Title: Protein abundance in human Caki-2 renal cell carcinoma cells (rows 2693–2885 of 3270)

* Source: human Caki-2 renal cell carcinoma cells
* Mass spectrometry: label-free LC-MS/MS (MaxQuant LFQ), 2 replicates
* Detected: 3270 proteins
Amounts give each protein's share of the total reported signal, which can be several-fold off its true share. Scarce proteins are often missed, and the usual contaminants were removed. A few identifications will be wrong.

SPTLC2 (Serine palmitoyltransferase 2): 6.5 ppm, seen in 1 of 2; JCAD (Junctional cadherin 5-associated protein): 6.4 ppm, seen in 1 of 2; PDIA5 (Protein disulfide-isomerase A5): 6.4 ppm, seen in 1 of 2; CIT (Citron Rho-interacting kinase): 6.4 ppm; SUCLA2 (Succinate--CoA ligase [ADP-forming] subunit beta, mitochondrial): 6.4 ppm, seen in 1 of 2; GTF3C2 (General transcription factor 3C polypeptide 2): 6.4 ppm, seen in 1 of 2; SH3GLB2 (Endophilin-B2): 6.3 ppm, seen in 1 of 2; RNF181 (E3 ubiquitin-protein ligase RNF181): 6.3 ppm, seen in 1 of 2; UTP15 (U3 small nucleolar RNA-associated protein 15 homolog): 6.3 ppm, seen in 1 of 2; EMC4 (ER membrane protein complex subunit 4): 6.3 ppm, seen in 1 of 2; STRN (Striatin): 6.3 ppm, seen in 1 of 2; MRPS34 (Small ribosomal subunit protein mS34): 6.3 ppm, seen in 1 of 2; STRN4 (Striatin-4): 6.3 ppm, seen in 1 of 2; YJU2 (Splicing factor YJU2): 6.3 ppm, seen in 1 of 2; TRIM27 (Zinc finger protein RFP): 6.3 ppm.
TENM3 (Teneurin-3): 6.2 ppm, seen in 1 of 2; USP11 (Ubiquitin carboxyl-terminal hydrolase 11): 6.2 ppm, seen in 1 of 2; PARN (Poly(A)-specific ribonuclease PARN): 6.2 ppm, seen in 1 of 2; TJAP1 (Tight junction-associated protein 1): 6.2 ppm; CBFB (Core-binding factor subunit beta): 6.2 ppm, seen in 1 of 2; NSA2 (Ribosome biogenesis protein NSA2 homolog): 6.2 ppm, seen in 1 of 2; GEMIN4 (Gem-associated protein 4): 6.2 ppm, seen in 1 of 2; FNBP1 (Formin-binding protein 1): 6.2 ppm, seen in 1 of 2; MID1 (E3 ubiquitin-protein ligase Midline-1): 6.2 ppm, seen in 1 of 2; NRBP1 (Nuclear receptor-binding protein): 6.2 ppm, seen in 1 of 2; PLAUR (Urokinase plasminogen activator surface receptor): 6.2 ppm, seen in 1 of 2; CDK6 (Cyclin-dependent kinase 6): 6.1 ppm, seen in 1 of 2; STK4 (Serine/threonine-protein kinase 4): 6.1 ppm, seen in 1 of 2; OTUB2 (Ubiquitin thioesterase OTUB2): 6.1 ppm, seen in 1 of 2; DSP (Desmoplakin): 6.1 ppm, seen in 1 of 2.
SRSF4 (Serine/arginine-rich splicing factor 4): 6.1 ppm, seen in 1 of 2; DERL1 (Derlin-1): 6.1 ppm, seen in 1 of 2; ATG16L1 (Autophagy-related protein 16-1): 6.1 ppm; CNNM4/CNNM2 (Metal transporter CNNM4): 6.1 ppm, seen in 1 of 2; TMX2 (Thioredoxin-related transmembrane protein 2): 6.1 ppm, seen in 1 of 2; MRRF (Ribosome-recycling factor, mitochondrial): 6.1 ppm, seen in 1 of 2; TLE3 (Transducin-like enhancer protein 3): 6.1 ppm, seen in 1 of 2; SP100/SP140L (Nuclear autoantigen Sp-100): 6 ppm, seen in 1 of 2; KRR1 (KRR1 small subunit processome component homolog): 6 ppm, seen in 1 of 2; PTK2/PTK2B (Focal adhesion kinase 1): 6 ppm, seen in 1 of 2; RAVER1 (Ribonucleoprotein PTB-binding 1): 6 ppm, seen in 1 of 2; DNAJB6/DNAJB3/DNAJB8/… (DnaJ homolog subfamily B member 6): 6 ppm, seen in 1 of 2; SGPL1 (Sphingosine-1-phosphate lyase 1): 6 ppm, seen in 1 of 2; AGL (Glycogen debranching enzyme): 6 ppm, seen in 1 of 2; ZNFX1 (NFX1-type zinc finger-containing protein 1): 6 ppm, seen in 1 of 2.
MRFAP1/MRFAP1L1 (MORF4 family-associated protein 1): 6 ppm, seen in 1 of 2; EIPR1 (EARP and GARP complex-interacting protein 1): 5.9 ppm, seen in 1 of 2; DRAP1 (Dr1-associated corepressor): 5.9 ppm, seen in 1 of 2; MRPS31 (Small ribosomal subunit protein mS31): 5.9 ppm, seen in 1 of 2; CDK9 (Cyclin-dependent kinase 9): 5.9 ppm, seen in 1 of 2; NABP2/NABP1 (SOSS complex subunit B1): 5.9 ppm, seen in 1 of 2; TATDN1 (Deoxyribonuclease TATDN1): 5.9 ppm, seen in 1 of 2; EIF2B4 (Translation initiation factor eIF2B subunit delta): 5.9 ppm, seen in 1 of 2; ESF1 (ESF1 homolog): 5.9 ppm, seen in 1 of 2; SELENOI (Ethanolaminephosphotransferase 1): 5.8 ppm; ZC3H7A (Zinc finger CCCH domain-containing protein 7A): 5.8 ppm, seen in 1 of 2; COASY (Bifunctional coenzyme A synthase): 5.8 ppm, seen in 1 of 2; SERPINB8 (Serpin B8): 5.8 ppm, seen in 1 of 2; BCKDHA (2-oxoisovalerate dehydrogenase subunit alpha, mitochondrial): 5.8 ppm, seen in 1 of 2; PWP2 (Periodic tryptophan protein 2 homolog): 5.8 ppm, seen in 1 of 2.
HADH (Hydroxyacyl-coenzyme A dehydrogenase, mitochondrial): 5.8 ppm, seen in 1 of 2; DST (Dystonin): 5.8 ppm, seen in 1 of 2; CYTH1/CYTH3 (Cytohesin-1): 5.7 ppm, seen in 1 of 2; XRCC4 (DNA repair protein XRCC4): 5.7 ppm, seen in 1 of 2; SORBS3 (Vinexin): 5.7 ppm, seen in 1 of 2; OGFOD1 (Prolyl 3-hydroxylase OGFOD1): 5.7 ppm, seen in 1 of 2; NDUFAF2 (NADH dehydrogenase [ubiquinone] 1 alpha subcomplex assembly factor 2): 5.7 ppm, seen in 1 of 2; UFSP2 (Ufm1-specific protease 2): 5.7 ppm, seen in 1 of 2; ZNF598 (E3 ubiquitin-protein ligase ZNF598): 5.7 ppm, seen in 1 of 2; DR1 (Protein Dr1): 5.6 ppm, seen in 1 of 2; OXCT1 (Succinyl-CoA:3-ketoacid coenzyme A transferase 1, mitochondrial): 5.6 ppm, seen in 1 of 2; TRIP11 (Thyroid receptor-interacting protein 11): 5.6 ppm, seen in 1 of 2; NCOA4 (Nuclear receptor coactivator 4): 5.6 ppm, seen in 1 of 2; ATP5IF1 (ATPase inhibitor, mitochondrial): 5.6 ppm, seen in 1 of 2; MRPL9 (Large ribosomal subunit protein bL9m): 5.6 ppm, seen in 1 of 2.
GSDMD (Gasdermin-D): 5.6 ppm, seen in 1 of 2; TKFC (Triokinase/FMN cyclase): 5.6 ppm, seen in 1 of 2; TOM1L1 (TOM1-like protein 1): 5.6 ppm, seen in 1 of 2; NSUN7 (Putative methyltransferase NSUN7): 5.6 ppm, seen in 1 of 2; GNPDA2 (Glucosamine-6-phosphate deaminase 2): 5.6 ppm, seen in 1 of 2; RABL6 (Rab-like protein 6): 5.5 ppm, seen in 1 of 2; DDX52 (Probable ATP-dependent RNA helicase DDX52): 5.5 ppm, seen in 1 of 2; PTDSS1 (Phosphatidylserine synthase 1): 5.5 ppm, seen in 1 of 2; LSM1 (U6 snRNA-associated Sm-like protein LSm1): 5.5 ppm, seen in 1 of 2; MTPAP (Poly(A) RNA polymerase, mitochondrial): 5.5 ppm, seen in 1 of 2; DNAJB12 (DnaJ homolog subfamily B member 12): 5.5 ppm, seen in 1 of 2; SUPT6H (Transcription elongation factor SPT6): 5.5 ppm, seen in 1 of 2; SETD7 (Histone-lysine N-methyltransferase SETD7): 5.5 ppm, seen in 1 of 2; ILKAP (Integrin-linked kinase-associated serine/threonine phosphatase 2C): 5.5 ppm, seen in 1 of 2; WAPL (Wings apart-like protein homolog): 5.4 ppm, seen in 1 of 2.
CRYBG1 (Beta/gamma crystallin domain-containing protein 1): 5.4 ppm, seen in 1 of 2; C8orf33 (UPF0488 protein C8orf33): 5.4 ppm, seen in 1 of 2; IRS2 (Insulin receptor substrate 2): 5.4 ppm, seen in 1 of 2; ANKZF1 (tRNA endonuclease ANKZF1): 5.4 ppm, seen in 1 of 2; DDRGK1 (DDRGK domain-containing protein 1): 5.3 ppm, seen in 1 of 2; BMP2K (BMP-2-inducible protein kinase): 5.3 ppm, seen in 1 of 2; GTF2A1 (Transcription initiation factor IIA subunit 1): 5.3 ppm, seen in 1 of 2; CCS (Copper chaperone for superoxide dismutase): 5.3 ppm, seen in 1 of 2; NCOR1 (Nuclear receptor corepressor 1): 5.3 ppm, seen in 1 of 2; DUS3L (tRNA-dihydrouridine(47) synthase [NAD(P)(+)]-like): 5.3 ppm, seen in 1 of 2; GAL3ST1 (Galactosylceramide sulfotransferase): 5.3 ppm, seen in 1 of 2; MT-ATP8 (ATP synthase F(0) complex subunit 8): 5.3 ppm, seen in 1 of 2; ANAPC7 (Anaphase-promoting complex subunit 7): 5.3 ppm, seen in 1 of 2; BCAR1 (Breast cancer anti-estrogen resistance protein 1): 5.2 ppm, seen in 1 of 2; TNFRSF10A (Tumor necrosis factor receptor superfamily member 10A): 5.2 ppm.
SMAP1 (Stromal membrane-associated protein 1): 5.2 ppm, seen in 1 of 2; FN3K (Fructosamine-3-kinase): 5.2 ppm, seen in 1 of 2; SEC63 (Translocation protein SEC63 homolog): 5.2 ppm, seen in 1 of 2; EHD3 (EH domain-containing protein 3): 5.2 ppm, seen in 1 of 2; NOL10 (Nucleolar protein 10): 5.2 ppm, seen in 1 of 2; GAA (Lysosomal alpha-glucosidase): 5.2 ppm, seen in 1 of 2; GABPA (GA-binding protein alpha chain): 5.2 ppm, seen in 1 of 2; PEX19 (Peroxisomal biogenesis factor 19): 5.1 ppm, seen in 1 of 2; PPT1 (Palmitoyl-protein thioesterase 1): 5.1 ppm, seen in 1 of 2; ZMYND8 (MYND-type zinc finger-containing chromatin reader ZMYND8): 5.1 ppm, seen in 1 of 2; HIBCH (3-hydroxyisobutyryl-CoA hydrolase, mitochondrial): 5.1 ppm, seen in 1 of 2; FARP1 (FERM, ARHGEF and pleckstrin domain-containing protein 1): 5.1 ppm, seen in 1 of 2; UAP1 (UDP-N-acetylhexosamine pyrophosphorylase): 5.1 ppm, seen in 1 of 2; PDE12 (2',5'-phosphodiesterase 12): 5.1 ppm, seen in 1 of 2; PRP4K (Serine/threonine-protein kinase PRP4 homolog): 5.1 ppm, seen in 1 of 2.
PPHLN1 (Periphilin-1): 5.1 ppm, seen in 1 of 2; COQ9 (Ubiquinone biosynthesis protein COQ9, mitochondrial): 5.1 ppm, seen in 1 of 2; CSK/MATK (Tyrosine-protein kinase CSK): 5.1 ppm, seen in 1 of 2; SS18 (Protein SSXT): 5 ppm, seen in 1 of 2; MRPL18 (Large ribosomal subunit protein uL18m): 5 ppm, seen in 1 of 2; CEP55 (Centrosomal protein of 55 kDa): 5 ppm, seen in 1 of 2; CCNT1 (Cyclin-T1): 5 ppm, seen in 1 of 2; GPX8 (Probable glutathione peroxidase 8): 5 ppm, seen in 1 of 2; GNE (Bifunctional UDP-N-acetylglucosamine 2-epimerase/N-acetylmannosamine kinase): 5 ppm, seen in 1 of 2; SAAL1 (Protein SAAL1): 5 ppm, seen in 1 of 2; COA7 (Cytochrome c oxidase assembly factor 7): 5 ppm, seen in 1 of 2; RRP15 (RRP15-like protein): 5 ppm, seen in 1 of 2; PRKACA (cAMP-dependent protein kinase catalytic subunit alpha): 4.9 ppm, seen in 1 of 2; CRYZL1 (Quinone oxidoreductase-like protein 1): 4.9 ppm, seen in 1 of 2; PMM1 (Phosphomannomutase 1): 4.9 ppm, seen in 1 of 2.
IKBKG (NF-kappa-B essential modulator): 4.9 ppm, seen in 1 of 2; FNTA (Protein farnesyltransferase/geranylgeranyltransferase type-1 subunit alpha): 4.9 ppm, seen in 1 of 2; APOE (Apolipoprotein E): 4.9 ppm, seen in 1 of 2; PKN2 (Serine/threonine-protein kinase N2): 4.9 ppm, seen in 1 of 2; MDC1 (Mediator of DNA damage checkpoint protein 1): 4.9 ppm, seen in 1 of 2; ELP2 (Elongator complex protein 2): 4.9 ppm, seen in 1 of 2; NDUFB1 (NADH dehydrogenase [ubiquinone] 1 beta subcomplex subunit 1): 4.8 ppm, seen in 1 of 2; NOC3L (Nucleolar complex protein 3 homolog): 4.8 ppm, seen in 1 of 2; HSD17B8 ((3R)-3-hydroxyacyl-CoA dehydrogenase): 4.8 ppm, seen in 1 of 2; ERI1 (3'-5' exoribonuclease 1): 4.8 ppm, seen in 1 of 2; MRPL40 (Large ribosomal subunit protein mL40): 4.8 ppm, seen in 1 of 2; GPKOW (G-patch domain and KOW motifs-containing protein): 4.8 ppm, seen in 1 of 2; LARP7 (La-related protein 7): 4.8 ppm, seen in 1 of 2; RBM26 (RNA-binding protein 26): 4.8 ppm, seen in 1 of 2; QRICH1 (Transcriptional regulator QRICH1): 4.8 ppm, seen in 1 of 2.
TMA7 (Translation machinery-associated protein 7): 4.8 ppm, seen in 1 of 2; TAB1 (TGF-beta-activated kinase 1 and MAP3K7-binding protein 1): 4.8 ppm, seen in 1 of 2; CSNK1D (Casein kinase I isoform delta): 4.8 ppm, seen in 1 of 2; ATP2C1 (Calcium-transporting ATPase type 2C member 1): 4.8 ppm, seen in 1 of 2; ASH2L (Set1/Ash2 histone methyltransferase complex subunit ASH2): 4.8 ppm, seen in 1 of 2; MOB4 (MOB-like protein phocein): 4.8 ppm, seen in 1 of 2; PDP1 ([Pyruvate dehydrogenase [acetyl-transferring]]-phosphatase 1, mitochondrial): 4.8 ppm, seen in 1 of 2; DRG2 (Developmentally-regulated GTP-binding protein 2): 4.8 ppm, seen in 1 of 2; MTA1 (Metastasis-associated protein MTA1): 4.7 ppm, seen in 1 of 2; CDC20 (Cell division cycle protein 20 homolog): 4.7 ppm, seen in 1 of 2; OSBPL11 (Oxysterol-binding protein-related protein 11): 4.7 ppm, seen in 1 of 2; ATP5ME (ATP synthase F(0) complex subunit e, mitochondrial): 4.7 ppm, seen in 1 of 2; PPP1R10 (Serine/threonine-protein phosphatase 1 regulatory subunit 10): 4.7 ppm, seen in 1 of 2; RPRD2 (Regulation of nuclear pre-mRNA domain-containing protein 2): 4.7 ppm, seen in 1 of 2; ELP1 (Elongator complex protein 1): 4.7 ppm, seen in 1 of 2.
THOC5 (THO complex subunit 5): 4.7 ppm, seen in 1 of 2; C11orf68 (UPF0696 protein C11orf68): 4.7 ppm, seen in 1 of 2; ZGPAT (Zinc finger CCCH-type with G patch domain-containing protein): 4.6 ppm, seen in 1 of 2; HOGA1 (4-hydroxy-2-oxoglutarate aldolase, mitochondrial): 4.6 ppm, seen in 1 of 2; LAMTOR4 (Ragulator complex protein LAMTOR4): 4.6 ppm, seen in 1 of 2; KIAA1217 (Sickle tail protein homolog): 4.6 ppm, seen in 1 of 2; ZC3H18 (Zinc finger CCCH domain-containing protein 18): 4.6 ppm, seen in 1 of 2; SMN1 (Survival motor neuron protein): 4.6 ppm, seen in 1 of 2; PHYHIPL (Phytanoyl-CoA hydroxylase-interacting protein-like): 4.6 ppm, seen in 1 of 2; GOLGB1 (Golgin subfamily B member 1): 4.6 ppm, seen in 1 of 2; USP3 (Ubiquitin carboxyl-terminal hydrolase 3): 4.6 ppm, seen in 1 of 2; MICU2 (Calcium uptake protein 2, mitochondrial): 4.6 ppm, seen in 1 of 2; LRP1 (Prolow-density lipoprotein receptor-related protein 1): 4.6 ppm, seen in 1 of 2; TRIP10 (Cdc42-interacting protein 4): 4.5 ppm, seen in 1 of 2; GFER (FAD-linked sulfhydryl oxidase ALR): 4.5 ppm, seen in 1 of 2.
CPT2 (Carnitine O-palmitoyltransferase 2, mitochondrial): 4.5 ppm, seen in 1 of 2; ATXN2 (Ataxin-2): 4.5 ppm, seen in 1 of 2; COMMD2 (COMM domain-containing protein 2): 4.5 ppm, seen in 1 of 2; WASHC2A (WASH complex subunit 2A): 4.5 ppm, seen in 1 of 2; MRPL32 (Large ribosomal subunit protein bL32m): 4.5 ppm, seen in 1 of 2; DDX41 (Probable ATP-dependent RNA helicase DDX41): 4.5 ppm, seen in 1 of 2; UBR5 (E3 ubiquitin-protein ligase UBR5): 4.5 ppm, seen in 1 of 2; NF2 (Merlin): 4.5 ppm, seen in 1 of 2; SMARCD2/SMARCD3 (SWI/SNF-related matrix-associated actin-dependent regulator of chromatin subfamily D member 2): 4.5 ppm, seen in 1 of 2; TARBP2 (RISC-loading complex subunit TARBP2): 4.5 ppm, seen in 1 of 2; PPP2R1B (Serine/threonine-protein phosphatase 2A 65 kDa regulatory subunit A beta isoform): 4.5 ppm, seen in 1 of 2; TGOLN2 (Trans-Golgi network integral membrane protein 2): 4.5 ppm, seen in 1 of 2; CWF19L1 (CWF19-like protein 1): 4.5 ppm, seen in 1 of 2.